# Pseudomonas putida yiaD – OmpA/MotB domain-containing protein

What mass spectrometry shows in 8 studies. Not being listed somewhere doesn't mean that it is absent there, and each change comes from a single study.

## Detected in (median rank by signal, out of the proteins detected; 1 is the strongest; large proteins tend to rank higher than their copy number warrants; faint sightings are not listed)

* cultured cells | no. 630 of 2100 (8 studies, middle half 380 to 730)

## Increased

* engineered Pseudomonas putida KT2440 strain grown in M9 minimal medium; L-malate added to D-alanine vs D-alanine alone: 1.8× (n=3)
* Pseudomonas putida KT2440 strain HGL0500 cultured in M9 glucose medium; isoprenol vs no isoprenol: 1.5× (n=3)
* Pseudomonas putida KT2440 cells in early exponential growth; 0.2 mM NaF vs no NaF in crcB deletion: 2.6× (n=3)

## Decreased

* Pseudomonas putida KT2440 CRISPRi strains engineered for isoprenol production; CRISPRi PP_0368+PP_0751+PP_0812+PP_0815 vs control strain: 1.5× (n=3)
* Pseudomonas putida KT2440 CRISPRi strains engineered for isoprenol production; CRISPRi PP_0368+PP_0751+PP_0812 vs control strain: 1.6× (n=3)
* Pseudomonas putida KT2440 CRISPRi strains engineered for isoprenol production; CRISPRi PP_0751+PP_1317 vs control strain: 2× (n=3)
* Pseudomonas putida KT2440 CRISPRi strains engineered for isoprenol production; CRISPRi PP_0751+PP_2136 vs control strain: 1.6× (n=3)
* Pseudomonas putida KT2440 CRISPRi strains engineered for isoprenol production; CRISPRi PP_0814+PP_0815+PP_1506 vs control strain: 1.5× (n=3)
* Pseudomonas putida KT2440 cells; 0.5 uM PQQ vs DMSO, start-phase culture: 1.7× (n=4)